Polar metabolites in mouse MEL cells grown in low versus replete folic acid

Mouse erythroleukemia (MEL) cells were grown for six days in medium with 100 nM folic acid and compared with cells in 2000 nM folic acid, both with vehicle. Tetrahydrofolate derivatives donate one-carbon units to two steps of de novo purine synthesis and to thymidylate synthase, which converts dUMP to dTMP, so mild folate depletion slows these reactions.

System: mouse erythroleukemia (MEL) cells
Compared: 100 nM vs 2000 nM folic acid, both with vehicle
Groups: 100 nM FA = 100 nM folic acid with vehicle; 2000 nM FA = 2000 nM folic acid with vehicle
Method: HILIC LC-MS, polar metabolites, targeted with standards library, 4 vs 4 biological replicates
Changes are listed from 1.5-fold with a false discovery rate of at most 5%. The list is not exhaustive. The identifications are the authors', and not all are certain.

Of 80 compounds compared, 11 were higher and 12 lower in “100 nM FA” than in “2000 nM FA”.

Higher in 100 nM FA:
dUMP: 15x, 4/4 agree, q=1e-05; Phosphoserine: 11x, 4/4 agree, q=7e-07; Ribose 1-phosphate: 2.8x, 4/4 agree, q=0.0003; N-Acetylglutamine: 2.2x, 3/3 agree, q=0.002; FAD: 1.7x, 4/4 agree, q=0.02; Ornithine: 1.6x, 4/4 agree, q=0.002; UTP: 1.6x, 4/4 agree, q=0.01; NADP+: 1.6x, 4/4 agree, q=0.03; Phosphoenolpyruvic acid: 1.5x, 4/4 agree, q=0.01; Serine: 1.5x, 4/4 agree, q=0.0002.

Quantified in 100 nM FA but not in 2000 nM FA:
Glycineamide ribonucleotide: 4/4 replicates.

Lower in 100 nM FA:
Inosine: 18x, 4/4 agree, q=7e-07; Sedoheptulose 7-phosphate: 8.7x, 4/4 agree, q=3e-07; Dihydroxyacetone phosphate: 3.4x, 4/4 agree, q=0.0003; Hypoxanthine: 2.8x, 4/4 agree, q=9e-06; 4-Hydroxyphenylpyruvic acid: 2.8x, 2/2 agree, q=0.002; Hexose phosphate: 2.4x, 4/4 agree, q=3e-05; Argininosuccinic acid: 2.4x, 4/4 agree, q=9e-07; Fructose 1,6-bisphosphate: 2.1x, 4/4 agree, q=0.0006; Palmitic acid: 2x, 4/4 agree, q=0.02; Phosphocholine: 1.9x, 4/4 agree, q=1e-05; Cystine: 1.8x, 4/4 agree, q=0.03; N-Acetylglutamic acid: 1.6x, 4/4 agree, q=0.0005.

dUMP, the substrate of thymidylate synthase, rises 14.8-fold, and glycineamide ribonucleotide, the substrate of the first folate-dependent purine step, is detected only in folate-depleted cells. Inosine and hypoxanthine fall, which fits reduced purine output, and sedoheptulose 7-phosphate of the pentose phosphate pathway drops 8.7-fold.